Title: POMGNT1, Protein O-linked-mannose beta-1,2-N-acetylglucosaminyltransferase 1, Homo sapiens

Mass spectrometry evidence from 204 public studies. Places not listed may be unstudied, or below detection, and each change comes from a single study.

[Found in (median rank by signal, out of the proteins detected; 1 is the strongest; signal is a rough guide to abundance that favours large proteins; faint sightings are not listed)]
  cerebrospinal fluid — no. 290 of 760 (24 studies, middle half 240 to 380)
  soleus muscle — no. 870 of 5800 (1 study)
  aqueous humor — no. 590 of 1500 (2 studies, 400 to 780)
  vitreous humor — no. 410 of 640 (1 study)
  amniotic fluid — no. 940 of 1800 (1 study)
  urine — no. 1200 of 2000 (1 study)
  HEK293 Flp-In cells — no. 2600 of 8400 (1 study)
  TT cells — no. 2700 of 8100 (1 study)
  K029A cells — no. 2500 of 6600 (1 study)
  Flp-In 293 cells — no. 2700 of 7700 (1 study)
  RC-K8 cells — no. 3200 of 7800 (1 study)
  Flp-In T-REx 293 cells — no. 3400 of 8300 (1 study)
  HT-1080 cells — no. 3500 of 8500 (2 studies, 2100 to 5000)
  mesenchymal stem cells — no. 3000 of 6300 (1 study)
  fibroblasts (Homo sapiens with Human betaherpesvirus 5) — no. 3200 of 6900 (1 study)
  N/TERT-1 keratinocytes — no. 3300 of 6900 (1 study)
  iPSC-derived cardiomyocytes — no. 4200 of 11000 (1 study)
  aortic smooth muscle cells — no. 2900 of 5300 (1 study)
  COR-L24 cells — no. 3700 of 8500 (1 study)
  451Lu cells — no. 2600 of 4000 (1 study)
  Hs 578T cells — no. 3200 of 5800 (1 study)
  craniopharyngioma — no. 3100 of 5300 (1 study)
  pancreatic islets — no. 3600 of 6900 (1 study)
  glioblastoma cells — no. 4000 of 8700 (2 studies, 3600 to 4400)
  MDA-MB-231 cells — no. 4200 of 9300 (3 studies, 3100 to 6400)
  PEO1 cells — no. 3500 of 6300 (1 study)
  NCI-H660 cells — no. 4200 of 9500 (1 study)
  PC-3 cells — no. 4200 of 9000 (1 study)
  THP-1 macrophages — no. 3700 of 7100 (1 study)
  NCI-H929 cells — no. 4100 of 8500 (1 study)
  SU.86.86 cells — no. 4000 of 7900 (1 study)
  BT-549 cells — no. 3900 of 7500 (1 study)
  prostate cancer organoids — no. 3800 of 7100 (1 study)
  THP-1 macrophages (Homo sapiens with Vaccinia virus) — no. 3800 of 7200 (1 study)
  MDA-MB-468 cells — no. 4700 of 11000 (1 study)
  cultured adipocytes — no. 3500 of 6000 (1 study)
  KYSE-270 cells — no. 4100 of 8300 (1 study)
  SUM159PT cells — no. 3900 of 7200 (1 study)
  germinal vesicle oocytes — no. 3500 of 6000 (1 study)
  ARPE-19 cells — no. 3700 of 6600 (2 studies, 2600 to 4800)
  granulosa cells — no. 3300 of 5200 (2 studies, 3100 to 3500)
  fibroblasts — no. 4000 of 7300 (3 studies, 3600 to 4900)
  fibroblasts (Homo sapiens with Murine respirovirus) — no. 4000 of 7300 (1 study)
  iPSC-derived endothelial cells — no. 3900 of 6700 (1 study)
  proximal tubular epithelial cells — no. 3700 of 6400 (1 study)
  kidney tubulointerstitium — no. 3900 of 6800 (1 study)
  kidney tubular epithelial cells — no. 4600 of 9200 (1 study)
  dermal fibroblasts — no. 4100 of 7500 (2 studies, 2800 to 5500)
  VCaP cells — no. 3800 of 6300 (2 studies, 3400 to 4200)
  SH-SY5Y cells — no. 4500 of 8700 (5 studies, 3900 to 4900)
  SK-MEL-28 cells — no. 5000 of 11000 (1 study)
  CD4+ T cells — no. 4200 of 7700 (1 study)
  prostate cancer cells — no. 4400 of 8400 (2 studies, 3400 to 5400)
  left ventricle — no. 4000 of 6700 (2 studies)
  Merkel cell carcinoma xenograft tumor (Homo sapiens with Mus musculus) — no. 5100 of 11000 (1 study)
  2-cell embryo — no. 3900 of 6100 (1 study)
  OV231 cells — no. 4200 of 7200 (1 study)
  medulloblastoma — no. 4500 of 8200 (1 study)
  medulloblastoma tumor — no. 4600 of 8300 (1 study)
  KCNR cells — no. 4700 of 8700 (1 study)
  1321N1 cells — no. 5300 of 11000 (1 study)
  HAP1 cells — no. 4600 of 8100 (4 studies, 3200 to 5500)
  iPSC-derived astrocytes — no. 4200 of 6800 (3 studies, 3300 to 4900)
  MCF7 cells — no. 4600 of 8200 (4 studies, 3200 to 6000)
  myocardium — no. 4000 of 6000 (1 study)
  MIA PaCa-2 cells — no. 4800 of 8600 (1 study)
  HepG2 cells — no. 4700 of 8200 (6 studies, 2300 to 5600)
  Calu-3 cells — no. 4500 of 7400 (2 studies, 3800 to 5100)
  liver spheroids — no. 4000 of 5900 (1 study)
  U-87 MG cells — no. 4600 of 7900 (2 studies, 4300 to 5000)
  DU145 cells — no. 4100 of 6200 (2 studies)
  Mast97 cells — no. 4900 of 8700 (1 study)
  NCI-H292 cells — no. 4000 of 6000 (1 study)
  A375 cells — no. 4700 of 8000 (4 studies, 3900 to 5400)
  U2OS cells — no. 4900 of 8700 (3 studies, 3200 to 6700)
  OVCAR-3 cells — no. 4900 of 8700 (2 studies, 3300 to 6500)
  D283 Med cells — no. 5200 of 9600 (1 study)
  LNCaP cells — no. 4300 of 6400 (4 studies, 3800 to 4600)
  lung — no. 5000 of 8800 (1 study)
  BT-20 cells — no. 4900 of 8100 (1 study)
  PSN1 cells — no. 5100 of 8900 (1 study)
  H1299 cells — no. 4700 of 7500 (2 studies, 4300 to 5000)
  Panc-1 cells — no. 4400 of 6600 (5 studies, 3400 to 5300)
  HEK293 cells — no. 5000 of 8200 (7 studies, 4600 to 6200)
  pancreas — no. 4300 of 6200 (1 study)
  patient-derived tumoroids — no. 4500 of 6600 (1 study)
  melanoma cells — no. 4800 of 7400 (1 study)
  A549 cells — no. 5000 of 8000 (4 studies, 3800 to 6400)
  HFFF-TERT fibroblasts (Homo sapiens with human cytomegalovirus) — no. 4800 of 7300 (1 study)
  blood outgrowth endothelial cells — no. 5200 of 8300 (1 study)
  exocrine pancreas — no. 4700 of 6700 (1 study)
  Ewing sarcoma cells — no. 4900 of 7300 (1 study)
  MEL202 R625G-DEG cells — no. 5100 of 7900 (1 study)
  LS180 cells — no. 6000 of 11000 (1 study)
  HEK293T cells — no. 5200 of 8000 (2 studies, 4100 to 6200)
  MAST109 cells — no. 5500 of 8700 (1 study)
  HCT116 cells — no. 5500 of 8700 (5 studies, 3400 to 6100)
  induced pluripotent stem cells — no. 5000 of 7300 (1 study)
  IMR-90 cells — no. 5100 of 7500 (1 study)
  iPSC-derived neurons — no. 5300 of 8200 (2 studies, 5200 to 5500)
  aortic endothelial cells — no. 5500 of 8600 (1 study)
  iPSC-derived macrophages — no. 5700 of 9100 (1 study)
  glioma stem cells — no. 5500 of 8500 (2 studies, 4800 to 6200)
  iPSC-derived neural cells — no. 5500 of 8300 (1 study)
  endothelial colony forming cells — no. 5500 of 8300 (1 study)
  iPSC-derived neuronal cells — no. 5300 of 7600 (1 study)
  HT-29 cells — no. 5800 of 9100 (3 studies, 5200 to 6200)
  liver endothelial cells — no. 5600 of 8400 (1 study)
  Huh7 cells — no. 6100 of 9800 (3 studies, 4400 to 6500)
  ovarian tumor — no. 5900 of 8900 (1 study)
  HUVEC — no. 5800 of 8500 (1 study)
  brain endothelial cells — no. 5800 of 8500 (1 study)
  JJN-3 cells — no. 5800 of 8400 (1 study)
  T-REx-293 cells — no. 6000 of 8900 (1 study)
  lentoid bodies — no. 6100 of 8700 (1 study)

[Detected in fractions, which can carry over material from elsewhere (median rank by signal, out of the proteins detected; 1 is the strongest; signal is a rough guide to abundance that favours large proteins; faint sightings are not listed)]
  cerebrospinal fluid, extracellular vesicles — no. 160 of 1300 (1 study)
  cerebrospinal fluid, bead-enriched fraction — no. 380 of 1500 (1 study)
  metastatic melanoma tissue, extracellular vesicles — no. 1100 of 6000 (1 study)
  glioblastoma cells, mitochondria-associated membranes — no. 1900 of 7500 (1 study)

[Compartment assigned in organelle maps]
  Golgi apparatus — U2OS cells, MRC-5 cells, fibroblasts, iNeurons
  golgi apparatus — Flp-In 293 cells, liver, HEK293 cells, SGBS adipocytes
  Golgi apparatus, including endosome and lysosome — HCC827 cells, MCF7 cells, NCI-H322 cells, U251 cells

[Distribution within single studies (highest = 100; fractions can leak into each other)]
  central nervous system cancer cell lines 100, thyroid cancer cells 76, biliary tract cancer cell lines 72, urinary tract cancer cells 72, down to pleura cancer cell lines 35
  TT cells 100, COR-L24 cells 52, SU.86.86 cells 42, KYSE-270 cells 35
  fractions of MDA-MB-231 cells: motile vesicles 100, large extracellular vesicles 50, blebbisomes 23, small extracellular vesicles 19

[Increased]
  6 Gy irradiation (48 h) vs untreated, in PBRM1 knockout cells [human 1BR3-hTERT immortalized fibroblasts]: 1.3-fold (n=2)
  22Rv1 prostate cancer cells vs benign RWPE-1 cells, both in MEM [human 22Rv1 prostate cancer cells vs human RWPE-1 benign prostate epithelial cells]: 2.2-fold (n=3)
  nsp15 H235A EndoU mutant vs wild-type SARS-CoV-2 (72 h) [human stem cell-derived lung alveolar type II epithelial cells]: 1.7-fold (n=3)
  FBL knockdown vs scrambled control, 96 h [cultured human cells]: 1.4-fold (n=3)
  ATPAF1, ATPAF2 and FMC1 triple knockout vs wild type [mitoplasts from human HEK293 cells]: 1.6-fold (n=2)
  chronic heat stress 39 °C for 4 days vs 37 °C, wild type [human HEK293T cells]: 1.8-fold (n=3)
  chronic heat stress 39 °C for 4 days vs 37 °C, Hsp90α knockout [human HEK293T cells]: 2.4-fold (n=3)
  chronic heat stress 39 °C for 4 days vs 37 °C, Hsp90β knockout [human HEK293T cells]: 2-fold (n=3)
  Torin2 (24 h) vs DMSO [human HMC3 microglial cells]: 1.5-fold (n=3)
  LYN knockout vs wild type [secreted proteins in serum-free conditioned medium of human HS-5 bone marrow stromal cells]: quantified only in LYN KO (n=3)
  RSL3 vs vehicle (DMSO) [human HT-1080 fibrosarcoma cells]: 1.4-fold (n=3)
  day 1 vs day 0 of neuronal differentiation [H9 human embryonic stem cells differentiating into induced neurons by NGN2 induction]: 1.7-fold (n=2)
  day 2 vs day 0 of neuronal differentiation [H9 human embryonic stem cells differentiating into induced neurons by NGN2 induction]: 1.9-fold (n=2)
  day 4 vs day 0 of neuronal differentiation [H9 human embryonic stem cells differentiating into induced neurons by NGN2 induction]: 2.1-fold (n=2)
  day 6 vs day 0 of neuronal differentiation [H9 human embryonic stem cells differentiating into induced neurons by NGN2 induction]: 2.2-fold (n=2); this study has 3 more such comparisons
  ATG12 knockout vs wild type [human H9 embryonic stem cell-derived induced neurons at day 20 of differentiation]: 1.4-fold (n=4)
  iPSC-derived endothelial cells (day 21) vs undifferentiated iPSCs [human iPSC-derived endothelial cells vs human induced pluripotent stem cells]: 1.9-fold (n=3)
  day 17 of differentiation vs day 0 [human induced pluripotent stem cells differentiated into keratinocytes in culture]: 1.7-fold (n=5)
  day 7 of differentiation vs day 0 iPSCs [human Ff-I01 iPSCs differentiated into hepatocyte-like cells in 2D culture]: 1.8-fold (n=3)
  day 9 of differentiation vs day 0 iPSCs [human Ff-I01 iPSCs differentiated into hepatocyte-like cells in 2D culture]: 1.8-fold (n=3)
  day 11 of differentiation vs day 0 iPSCs [human Ff-I01 iPSCs differentiated into hepatocyte-like cells in 2D culture]: 1.9-fold (n=3)
  day 13 of differentiation vs day 0 iPSCs [human Ff-I01 iPSCs differentiated into hepatocyte-like cells in 2D culture]: 2.4-fold (n=3); this study has 2 more such comparisons
  ATP6V1E1 knockdown vs non-targeting control [lysosomes isolated by Lyso-IP from human K562 CRISPRi cells (total lysosomal extract)]: 1.7-fold (n=3)
  LNCaP prostate cancer cells vs benign RWPE-1 cells, both in MEM [human LNCaP prostate cancer cells vs human RWPE-1 benign prostate epithelial cells]: 2.9-fold (n=3)
  10 nM R1881 vs ethanol vehicle [human LNCaP cells grown in charcoal-stripped serum medium]: 1.8-fold (n=3)
  compound T (48 h) vs DMSO [human LNCaP cells]: 1.8-fold (n=3)
  TGF-β1 (10 days) vs untreated [human MCF10A cells]: 2-fold (n=2)
  tamoxifen-resistant (TAMR) vs parental, both serum-starved and unstimulated [human MCF7 breast cancer cells]: 1.6-fold (n=3)
  tamoxifen-resistant (TAMR) cells with 4-hydroxytamoxifen vs parental cells in normal medium [human MCF7 breast cancer cells]: 1.8-fold (n=3)
  palbociclib (7 days) vs DMSO, in serum-containing medium [human MDA-MB-231 breast cancer cells]: 1.3-fold (n=2)
  DOT1L inhibitor plus EZH2 inhibitor vs DMSO [human OCI-Ly18 diffuse large B cell lymphoma cells]: 1.6-fold (n=4)
  ATG9A knockout vs sgGAL4 control [human OVCAR-8 ovarian cancer cells]: 1.5-fold (n=3)
  5 uM brequinar (24 h) vs DMSO [human PaTu-8988T pancreatic cancer cells]: 1.5-fold (n=3)
  PC3 prostate cancer cells vs benign RWPE-1 cells, both in MEM [human PC3 prostate cancer cells vs human RWPE-1 benign prostate epithelial cells]: 2.4-fold (n=3)
  rosiglitazone vs DMSO (8 days) [in vitro differentiated human SGBS adipocytes]: 1.8-fold (n=3)
  10 µM TBBPS vs DMSO (8 days) [in vitro differentiated human SGBS adipocytes]: 1.6-fold (n=4)
  10 µM TCBPS vs DMSO (8 days) [in vitro differentiated human SGBS adipocytes]: 1.5-fold (n=4)
  differentiated vs undifferentiated, wild type [human SH-SY5Y neuroblastoma cells]: quantified only in Diff WT (n=3)
  retinoic acid in 10% FBS for 6 days vs undifferentiated [human SH-SY5Y neuroblastoma cells]: 4.8-fold (n=3)
  retinoic acid then retinoic acid plus TPA in 10% FBS for 6 days vs undifferentiated [human SH-SY5Y neuroblastoma cells]: 2.6-fold (n=3)
  EZH2 inhibitor vs DMSO [human SU-DHL-6 diffuse large B cell lymphoma cells]: 1.6-fold (n=4)
  2% DMSO vs N2B27 medium without DMSO [human naive pluripotent stem cells differentiated in 2D culture toward trophectoderm]: 1.8-fold

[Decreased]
  0.1% blood spike-in vs no blood [cerebrospinal fluid from human donors]: 1.8-fold (n=4)
  subarachnoid hemorrhage vs control [cerebrospinal fluid from human patients]: 1.5-fold (n=4)
  5 µM FRB44 vs untreated [patient-derived GNS166 glioma stem cells cultured as adherent neural stem cell cultures]: 1.8-fold (n=4)
  5 µM FRB56 vs untreated [patient-derived GNS166 glioma stem cells cultured as adherent neural stem cell cultures]: 1.8-fold (n=4)
  AAV5 triple transfection (72 h) vs mock transfection [human FreeStyle 293-F (HEK293) suspension cells]: 4.5-fold (n=3)
  iPSC 201B7 vs parental dermal fibroblasts [human induced pluripotent stem cells 201B7 vs human dermal fibroblasts HDF1388 in culture]: 1.8-fold (n=3)
  chronic BRAF-inhibitor resistant vs parental, both DMSO-treated [human K029A melanoma cells]: 1.3-fold (n=3)
  hepatocellular carcinoma tumor vs adjacent non-tumor tissue [liver tissue from patients with hepatocellular carcinoma]: 3.2-fold (n=124)
  doxycycline-induced CDS2 knockout vs DMSO vehicle [human OMM2.5 uveal melanoma cells expressing Cas9 with a doxycycline-inducible CDS2 sgRNA]: 1.4-fold (n=3)
  10 µM TBBPA vs DMSO (8 days) [in vitro differentiated human SGBS adipocytes]: 1.8-fold (n=4)

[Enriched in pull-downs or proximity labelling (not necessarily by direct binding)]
  wild-type GCase pull-down vs empty vector control [anti-FLAG pull-downs from human Flp-In T-REx HEK293 cells inducibly expressing V5-FLAG-tagged GCase or empty vector]: 4.7-fold (n=2)
  E326K GCase pull-down vs empty vector control [anti-FLAG pull-downs from human Flp-In T-REx HEK293 cells inducibly expressing V5-FLAG-tagged GCase or empty vector]: 4.2-fold (n=2)
  L444P GCase pull-down vs empty vector control [anti-FLAG pull-downs from human Flp-In T-REx HEK293 cells inducibly expressing V5-FLAG-tagged GCase or empty vector]: 3.7-fold (n=2)
  SLC6A8 wild-type pull-down vs GFP alone [Strep-Tactin pull-downs from human HEK293 Jump-In cells expressing Strep-HA tagged bait]: quantified only in SLC6A8 WT (n=2)
  with hydroxylamine vs without hydroxylamine [acyl-biotin exchange pull-downs from human HEK293T cells]: 4.5-fold (n=2)
  TurboID-TMEM120A vs TurboID-NES [streptavidin pull-downs from ER membrane fractions of human HEK293T cells treated with oleic acid]: 9.7-fold (n=3)

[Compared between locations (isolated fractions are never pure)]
  late vs early endosomes, infected without amphotericin B [Homo sapiens A549 cells]: 2.8-fold lower (n=3)
  membrane/organelle fraction vs cytosol, resting cells [Homo sapiens CD4+ T cells]: 4.4-fold higher (n=3)
  extracellular vesicles vs input CSF [Homo sapiens cerebrospinal fluid]: 2.7-fold higher (n=2, technical repeats)
  MoVes vs small EVs [extracellular vesicles from human MDA-MB-231 breast cancer cells]: 5.6-fold higher (n=3)
  islets vs exocrine tissue, non-pregnant [Homo sapiens]: 1.7-fold higher (n=6)